# Proteins co-purifying with FLAG-tagged XRN2 from etoposide-treated human MDA-MB-231 cells

XRN2 is a nuclear 5'-to-3' exoribonuclease that degrades RNA downstream of polyadenylation sites to terminate transcription and also resolves RNA–DNA hybrids implicated in genome instability. FLAG-tagged XRN2 was expressed in MDA-MB-231 breast cancer cells treated with etoposide, a topoisomerase II poison that induces double-strand breaks. Anti-FLAG pull-downs were compared with control pull-downs from treated cells without a tagged bait.

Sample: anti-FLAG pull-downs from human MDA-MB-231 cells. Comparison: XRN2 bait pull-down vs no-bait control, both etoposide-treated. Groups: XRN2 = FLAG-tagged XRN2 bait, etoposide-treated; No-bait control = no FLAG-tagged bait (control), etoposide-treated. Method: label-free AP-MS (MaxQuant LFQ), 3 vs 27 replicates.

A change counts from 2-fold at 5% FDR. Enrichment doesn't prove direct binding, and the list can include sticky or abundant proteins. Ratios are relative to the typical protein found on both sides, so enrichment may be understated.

Of 1003 proteins compared, 1 was enriched.

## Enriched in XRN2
5'-3' exoribonuclease 2 (XRN2): 25000×, 3/3 agree, q=0.0008.

The bait itself is strongly enriched; its known partner CDKN2AIP (CARF) and other termination factors did not pass the test.